Title: Caveolin-1 (cav-1) in Caenorhabditis elegans

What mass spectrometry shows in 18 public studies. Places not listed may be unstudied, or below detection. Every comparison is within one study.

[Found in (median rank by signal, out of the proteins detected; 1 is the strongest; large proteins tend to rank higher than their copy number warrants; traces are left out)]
  embryo [rank 390 of 1900 (1 study)]
  whole organism [rank 590 of 3500 (5 studies, 220 to 3100)]
  whole animal [rank 940 of 3300 (2 studies, 78 to 1800)]
  whole worm [rank 980 of 1400 (1 study)]
  whole body [rank 2700 of 5100 (4 studies, 1800 to 3300)]
  L4 larva [rank 3000 of 6000 (1 study)]

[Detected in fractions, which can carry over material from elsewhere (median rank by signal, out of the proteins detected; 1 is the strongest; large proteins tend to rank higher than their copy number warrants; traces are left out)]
  whole-animal lysate, insoluble fraction [rank 660 of 2700 (1 study)]

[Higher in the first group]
  insoluble protein aggregates from Caenorhabditis elegans; day 6 vs day 0, wild type: 8.4-fold (n=3)
  whole Caenorhabditis elegans worms; ufd-3 mutant vs wild type: 3.1-fold (n=3)
  whole adult C. elegans worms; day 5 vs day 1 of adulthood, wild type: 4.2-fold (n=4)
  whole adult C. elegans worms; day 15 vs day 1 of adulthood, wild type: 3.9-fold (n=4)
  whole adult C. elegans worms; daf-2(e1370) vs wild type, both at day 15 of adulthood: 1.7-fold (n=4)
  whole adult Caenorhabditis elegans worms fed E. coli HT115; ncl-1 RNAi vs control RNAi at adult day 2: 4-fold (n=5)
  whole adult Caenorhabditis elegans worms fed E. coli HT115; adult day 12 vs adult day 2, both control RNAi: 8.9-fold (n=5)
  1-day-old adult Caenorhabditis elegans sek-1 mutant worms; cisplatin (300 ug/ml, 6 h) vs untreated, in sek-1 mutants: 2.7-fold (n=4)

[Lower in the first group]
  insoluble fraction of lysate from non-synchronized hsp-17 deletion Caenorhabditis elegans heated at 37 °C; added Sip1 vs no added chaperone: 1.8-fold (n=4)
  whole adult Caenorhabditis elegans worms fed E. coli HT115; tif-1A RNAi vs control RNAi at adult day 12: 1.8-fold (n=5)
  whole 4-day-old adult Caenorhabditis elegans EG1285 unc-47p::GFP GABAergic reporter worms; 200 µg/mL silica nanoparticles vs water mock control: 1.9-fold (n=6)

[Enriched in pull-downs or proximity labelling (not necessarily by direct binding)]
  anti-GFP pull-downs from adult Caenorhabditis elegans; ATG-18::GFP pull-down in wild-type vs N2 without GFP: quantified only in ATG-18 wild-type (n=3)
  anti-RFP pull-downs from gravid adult Caenorhabditis elegans; mCherry::DRSH-1 pull-down vs wild-type control pull-down: 3.7-fold (n=4)

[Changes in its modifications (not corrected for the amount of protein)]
  K72 ubiquitination (diGly remnant on lysine) (Q94051): whole day-5 adult Caenorhabditis elegans worms; rpn-6 RNAi vs empty-vector RNAi: 2.1-fold lower (n=3)
  K92 ubiquitination (diGly remnant on lysine) (Q94051): whole day-5 adult Caenorhabditis elegans worms; rpn-6 RNAi vs empty-vector RNAi: 2.7-fold lower (n=3)